Rv0730, GCN5-related N-acetyltransferase, Mycobacterium tuberculosis

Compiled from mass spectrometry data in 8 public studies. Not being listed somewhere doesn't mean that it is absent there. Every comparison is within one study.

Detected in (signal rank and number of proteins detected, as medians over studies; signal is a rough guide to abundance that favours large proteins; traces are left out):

cultured cells — no. 260 of 2000 (7 studies, 10 to 590)

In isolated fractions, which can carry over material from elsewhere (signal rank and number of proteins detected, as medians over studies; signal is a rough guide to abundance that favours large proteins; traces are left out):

cultured cells, culture medium — no. 110 of 780 (1 study)

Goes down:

acid stress pH 4.5 vs pH 6.5 [culture filtrate of Mycobacterium tuberculosis clinical isolate S169 cultures]: 2.1-fold (n=3)